# 5578031 – Ankyrin 2,3/unc44, Aedes aegypti [A0A6I8TFI8]

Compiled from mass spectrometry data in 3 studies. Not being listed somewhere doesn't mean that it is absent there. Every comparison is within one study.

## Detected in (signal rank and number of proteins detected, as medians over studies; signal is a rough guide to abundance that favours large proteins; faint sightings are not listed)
  larva: #300 of 860 (1 study)
  testis (Aedes aegypti with Wolbachia pipientis): #990 of 2400 (1 study)
  Aag-2 cells (Aedes aegypti with Chikungunya virus): #750 of 1300 (1 study)
  Aag-2 cells: #860 of 1400 (1 study)

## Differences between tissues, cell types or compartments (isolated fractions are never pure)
  Aedes aegypti | early embryo vs testis | quantified only in testis (n=3)